**Pseudomonas putida PP_5147 (Hydrolase, haloacid dehalogenase-like family)**

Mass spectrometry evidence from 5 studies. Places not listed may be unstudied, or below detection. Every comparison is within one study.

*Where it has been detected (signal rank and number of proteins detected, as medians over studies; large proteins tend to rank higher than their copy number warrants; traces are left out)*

* cultured cells	#1500 of 2400 (4 studies, 1200 to 1700)

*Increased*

* Pseudomonas putida KT2440 CRISPRi strains engineered for isoprenol production | CRISPRi PP_0368+PP_0751+PP_4189 vs control strain | 1.9× (n=3)
* Pseudomonas putida KT2440 CRISPRi strains engineered for isoprenol production | CRISPRi PP_0368+PP_0812+PP_0814 vs control strain | 1.5× (n=3)
* Pseudomonas putida KT2440 CRISPRi strains engineered for isoprenol production | CRISPRi PP_0812+PP_0815+PP_4189 vs control strain | 1.6× (n=3)
* Pseudomonas putida KT2440 cells in early exponential growth | 0.2 mM NaF vs no NaF in crcB deletion | 1.7× (n=3)